Kif11 Kinesin-like protein KIF11, Rattus norvegicus

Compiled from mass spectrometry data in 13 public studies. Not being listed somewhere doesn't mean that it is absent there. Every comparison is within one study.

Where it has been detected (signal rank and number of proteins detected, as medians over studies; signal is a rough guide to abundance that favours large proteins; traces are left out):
  heart primordium [#800 of 7200 (1 study)]
  primitive heart tube [#1200 of 7100 (1 study)]
  R28 cells [#900 of 4200 (1 study)]
  INS-1E cells [#1500 of 10000 (1 study)]
  INS-1 cells [#1200 of 5000 (1 study)]
  cultured neuronal cells [#1700 of 6300 (1 study)]
  astrocytes [#1400 of 3700 (1 study)]
  PC12 cells [#2000 of 3700 (2 studies, 1400 to 2500)]
  spermatocytes [#2300 of 4300 (1 study)]
  thymus [#2300 of 3800 (1 study)]
  skeletal muscle [#2400 of 3400 (1 study)]
  Sertoli cells [#2900 of 4400 (1 study)]

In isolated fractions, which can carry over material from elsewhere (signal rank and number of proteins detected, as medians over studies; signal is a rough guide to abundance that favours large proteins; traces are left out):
  INS-1E cells, nucleus [#310 of 9300 (1 study)]
  INS-1E cells, cytoplasm [#2000 of 6800 (1 study)]

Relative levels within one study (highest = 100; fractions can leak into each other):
  skeletal muscle 100, testis 24
  fractions of INS-1E cells: nucleus 100, whole 10, cytoplasm 7, membranes 2

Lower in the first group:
  palmitate 0.4 mM (24 h) vs untreated, in rat INS-1E insulinoma cells: 1.7× (n=2)
  1 day of differentiation vs undifferentiated myoblasts, in membrane-enriched fraction of rat L6 myoblast cell line differentiated into myotubes: 1.4× (n=3)
  3 days of differentiation vs undifferentiated myoblasts, in membrane-enriched fraction of rat L6 myoblast cell line differentiated into myotubes: 1.6× (n=3)

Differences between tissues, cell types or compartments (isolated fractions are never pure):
  cytoplasm vs total lysate, in Rattus norvegicus INS-1E cells: 2× lower (n=3)
  membrane fraction vs total lysate, in Rattus norvegicus INS-1E cells: 7.8× lower (n=3)
  nucleus vs total lysate, in Rattus norvegicus INS-1E cells: 9.5× higher (n=3)